## Clostridioides difficile L-serine dehydratase (sdaB)

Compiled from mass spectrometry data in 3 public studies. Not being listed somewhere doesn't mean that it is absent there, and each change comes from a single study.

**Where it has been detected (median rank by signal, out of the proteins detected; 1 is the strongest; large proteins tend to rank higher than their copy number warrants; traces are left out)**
cultured cells (Clostridioides difficile with Agathobacter rectalis) [#170 of 1700 (1 study)]
cultured cells [#270 of 1600 (3 studies, 210 to 270)]

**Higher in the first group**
co-culture with Agathobacter rectalis vs mono-culture — Clostridioides difficile 630 grown anaerobically in mGAM medium — 1.7× (n=4)